Title: Signal peptidase complex subunit 2 (Os04g0446300) in Oryza sativa [Q7XUX4]

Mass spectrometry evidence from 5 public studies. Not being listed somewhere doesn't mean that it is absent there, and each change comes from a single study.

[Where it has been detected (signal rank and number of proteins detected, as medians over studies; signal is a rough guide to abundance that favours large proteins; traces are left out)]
leaf | rank 2600 of 7500 (3 studies, 2000 to 4100)
shoot | rank 2600 of 4300 (1 study)
shoot (Oryza sativa with Rhizoctonia solani) | rank 2600 of 4300 (1 study)
seedling | rank 2700 of 4200 (1 study)

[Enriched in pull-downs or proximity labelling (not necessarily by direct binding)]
pull-down from GPX1-overexpressing line vs wild type [pull-downs from native extracts of 2-week-old rice seedlings]: 4.6× (n=3)

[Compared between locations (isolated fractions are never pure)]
seed vs leaf [Oryza sativa]: 6.7× higher (n=3)